**GTP:AMP phosphotransferase AK3, mitochondrial (AK3) in Equus caballus [A0A5F5PR03]**

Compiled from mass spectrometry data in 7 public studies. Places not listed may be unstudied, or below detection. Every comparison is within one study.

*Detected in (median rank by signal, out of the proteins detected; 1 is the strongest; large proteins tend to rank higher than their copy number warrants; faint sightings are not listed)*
- right ventricle — no. 180 of 4600 (1 study)
- endometrium — no. 290 of 2000 (1 study)
- left ventricle — no. 490 of 3600 (2 studies, 160 to 830)
- right atrium — no. 560 of 3900 (2 studies, 260 to 870)
- common digital extensor tendon — no. 670 of 3800 (1 study)
- left atrium — no. 630 of 3100 (3 studies, 230 to 770)
- myofibroblasts — no. 690 of 3200 (1 study)
- superficial digital flexor tendon — no. 890 of 4600 (1 study)
- deep digital flexor tendon — no. 860 of 3900 (1 study)
- dental pulp — no. 570 of 880 (1 study)